PC 16:1_16:2

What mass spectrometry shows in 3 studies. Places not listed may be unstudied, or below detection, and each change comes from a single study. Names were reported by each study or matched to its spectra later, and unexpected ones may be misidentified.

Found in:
HEK293 cells (Homo sapiens) — 1 study
iPSC-derived cardiomyocytes (Homo sapiens) — 1 study
skeletal muscle (Mus musculus) — 1 study
optic tectum (Xenopus laevis) — 1 study